# BHLH128 (Transcription factor bHLH128) in Arabidopsis thaliana

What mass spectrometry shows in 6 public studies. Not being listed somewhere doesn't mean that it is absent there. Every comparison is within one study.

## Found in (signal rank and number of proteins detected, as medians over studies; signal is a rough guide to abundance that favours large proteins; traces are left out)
- whole plant: rank 2600 of 10000 (1 study)
- seedling: rank 3200 of 5800 (1 study)

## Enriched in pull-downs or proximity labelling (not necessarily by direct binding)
- streptavidin pull-downs from biotin-treated 7-day-old Arabidopsis thaliana seedlings | GBPL3-TurboID-3HA pull-down vs wild-type control pull-down | quantified only in GBPL3 bait (n=2)
- streptavidin pull-downs from 10-day-old Arabidopsis thaliana seedlings | ACINUS-TurboID vs TurboID-YFP control | 7.1× (n=3)
- streptavidin pull-downs from 10-day-old Arabidopsis thaliana seedlings | ACINUSΔRSB-TurboID vs TurboID-YFP control | 6.3× (n=3)
- streptavidin pull-downs from Arabidopsis thaliana seedlings expressing RGA-TurboID vs streptavidin pull-downs from Arabidopsis thaliana seedlings expressing GFP-TurboID | RGA-TurboID pull-down vs GFP-TurboID control | 2.1× (n=3)
- streptavidin pull-downs from biotin-treated Arabidopsis thaliana seedlings expressing TurboID fusions | ACINUS ΔRSB-TurboID pull-down vs YFP-TurboID control | 4.2× (n=3)
- streptavidin pull-downs from biotin-treated Arabidopsis thaliana seedlings expressing TurboID fusions | RSB-TurboID pull-down vs YFP-TurboID control | 5× (n=3)